## CHLRE_12g494050v5 – Large ribosomal subunit protein uL6 alpha-beta domain-containing protein in Chlamydomonas reinhardtii

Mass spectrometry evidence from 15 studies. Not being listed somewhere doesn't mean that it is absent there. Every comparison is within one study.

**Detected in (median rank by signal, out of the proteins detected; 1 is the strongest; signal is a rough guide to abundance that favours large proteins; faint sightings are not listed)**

- cultured cells [rank 140 of 2600 (11 studies, middle half 120 to 190)]

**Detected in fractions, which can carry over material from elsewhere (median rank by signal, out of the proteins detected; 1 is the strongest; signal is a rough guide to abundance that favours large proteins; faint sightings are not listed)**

- cultured cells, thylakoids [rank 180 of 2200 (1 study)]
- cultured cells, nucleus [rank 100 of 460 (1 study)]
- cultured cells, membranes [rank 280 of 1800 (1 study)]
- cilia [rank 300 of 1100 (1 study)]

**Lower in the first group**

- Chlamydomonas reinhardtii CC-4349 cells grown photoautotrophically | very low CO2 (24 h) vs high CO2, in wild type | 1.6x (n=6)